# eef1d Elongation factor 1-delta in Xenopus laevis

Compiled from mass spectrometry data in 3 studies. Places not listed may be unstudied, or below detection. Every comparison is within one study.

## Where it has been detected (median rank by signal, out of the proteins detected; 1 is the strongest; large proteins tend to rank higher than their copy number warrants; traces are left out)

• animal cap blastomeres	#380 of 740 (1 study)

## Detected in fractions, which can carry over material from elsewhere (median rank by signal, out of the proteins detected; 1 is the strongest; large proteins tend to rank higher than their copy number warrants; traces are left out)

• egg extract, sucrose gradient fraction	#360 of 2000 (1 study)

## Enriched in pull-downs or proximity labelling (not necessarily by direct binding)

• SCAI-N antibody pull-down vs control IgG — antibody pull-downs from Xenopus laevis egg extract — 9.6-fold (n=4)